# Mesocricetus auratus Pdha1, Pyruvate dehydrogenase E1 component subunit alpha

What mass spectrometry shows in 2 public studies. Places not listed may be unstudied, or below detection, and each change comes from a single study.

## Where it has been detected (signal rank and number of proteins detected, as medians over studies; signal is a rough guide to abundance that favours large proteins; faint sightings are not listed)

- inferior colliculus: no. 61 of 5000 (1 study)
- BHK-21 cells: no. 260 of 7000 (1 study)

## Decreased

- hamster BHK-21 fibroblast cells; 4 °C cold exposure vs 37 °C: 1.3x (n=4)